# Rattus norvegicus ADP-ribosylation factor like GTPase 10 (Arl10)

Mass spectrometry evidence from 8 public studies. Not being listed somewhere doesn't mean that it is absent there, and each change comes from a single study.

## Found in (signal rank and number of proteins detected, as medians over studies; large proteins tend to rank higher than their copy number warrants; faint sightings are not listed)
  spinal cord	#3300 of 7100 (1 study)
  cultured neuronal cells	#3300 of 6300 (1 study)
  heart primordium	#4000 of 7200 (1 study)
  INS-1E cells	#5000 of 10000 (1 study)
  primitive heart tube	#4200 of 7100 (1 study)
  neurointermediate lobe of pituitary	#4400 of 7000 (1 study)
  hippocampus	#5500 of 8500 (2 studies, 5300 to 5800)

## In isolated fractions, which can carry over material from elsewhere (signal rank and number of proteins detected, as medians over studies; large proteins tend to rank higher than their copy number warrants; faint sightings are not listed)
  INS-1E cells, nucleus	#2600 of 9300 (1 study)
  INS-1E cells, membranes	#2700 of 9300 (1 study)

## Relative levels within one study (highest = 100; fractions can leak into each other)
  fractions of INS-1E cells: nucleus 100, membranes 74, whole 28, cytoplasm 6

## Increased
  angiotumoroid (tumor cells plus microvascular fragments) vs microvascular fragment spheroid [angiotumoroids of primary rat breast tumor cells co-cultured with adipose-derived microvascular fragments in low-attachment culture vs spheroids of rat adipose-derived microvascular fragments grown in low-attachment culture]: 2.5× (n=4)

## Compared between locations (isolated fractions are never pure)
  membrane fraction vs total lysate [Rattus norvegicus INS-1E cells]: 2.2× higher (n=3)
  nucleus vs total lysate [Rattus norvegicus INS-1E cells]: 2.9× higher (n=3)